**Acidic metabolites and free fatty acids in duodenum of unirradiated, saline-infused mice (negative-mode LC-MS)**

Duodenum was collected from unirradiated mice that had received intravenous saline as a control for an iron-overload model. Tissue was extracted in cold methanol, acetonitrile and water and analysed by reversed-phase LC-MS in negative ion mode. This mode detects organic acids, phosphorylated sugars, nucleotides and free fatty acids.

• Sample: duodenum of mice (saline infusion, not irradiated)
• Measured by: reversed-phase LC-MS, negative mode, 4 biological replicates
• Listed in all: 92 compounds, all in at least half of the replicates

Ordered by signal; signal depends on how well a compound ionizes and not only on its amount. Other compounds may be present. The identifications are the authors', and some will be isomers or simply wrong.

rank	compound
1	Lactic acid
2	Taurine
3	Linoleic acid
4	Phosphate
5	FA 18:1
6	Palmitic acid
7	Uric acid
8	Arachidonic acid
9	Ascorbic acid
10	Malic acid
11	Glutathione
12	Docosahexaenoic acid
13	FA 16:1
14	5-Oxoproline
15	alpha-Linolenic acid
16	EPA
17	Uracil
18	Pyrophosphate
19	Succinic acid
20	Myristic acid
21	AMP
22	Dihomo-gamma-linolenic acid
23	Citric acid
24	Phosphoethanolamine
25	Docosapentaenoic acid
26	Dehydroascorbic acid
27	Glycerol 3-phosphate
28	Adrenic acid
29	UMP
30	Pelargonic acid
31	Pyruvic acid
32	Glucose
33	Fumaric acid
34	dTMP
35	Mannitol or Sorbitol
36	GMP
37	Glucose 6-phosphate or Glucose 1-phosphate
38	Quinolinic acid
39	Inosine
40	2-Hydroxyglutaric acid or Citramalic acid
41	trans-4-Hydroxyproline
42	S-Glutathionylcysteine
43	Arabitol
44	Caprylic acid
45	Ribose
46	UDP-N-acetylglucosamine
47	Stearidonic acid
48	Heptanoic acid
49	Ribose 1-phosphate
50	CMP
51	2-Oxoglutaric acid
52	Phosphocreatine
53	Glucosamine 1-phosphate
54	ADP
55	Lauric acid
56	Glutathione disulfide
57	ADP-ribose
58	Capric acid
59	N-Acetylneuraminic acid
60	Allantoin
61	FA 14:1
62	gamma-Glutamylcysteine
63	UDP-glucose
64	Cystathionine
65	Guanosine
66	N-Acetylcitrulline
67	UDP
68	Sedoheptulose 1-phosphate or Sedoheptulose 7-phosphate
69	IMP
70	Cysteinesulfinic acid
71	gamma-Glutamyltaurine
72	2-Phosphoglyceric acid or 3-Phosphoglyceric acid
73	Fructose 1,6-bisphosphate
74	CMP-N-acetylneuraminic acid
75	ATP
76	Indolepyruvic acid
77	N-Glycolylneuraminic acid
78	Rhamnose
79	2-Oxoglutaramic acid
80	Adenylosuccinic acid
81	Erythrose 4-phosphate
82	3-Phosphonooxypyruvic acid
83	UTP
84	Thymidine
85	GDP
86	Thiosulfate
87	S1P
88	CDP
89	Oxaloacetic acid
90	3-Sulfocatechol
91	S-Lactoylglutathione
92	Bilirubin

Lactate and taurine lead, and free fatty acids are prominent, including linoleic, oleic/other 18:1, palmitic, arachidonic and docosahexaenoic acids, consistent with the duodenum's role in absorbing dietary lipid. Urate, ascorbate and glutathione are also well represented among the antioxidants.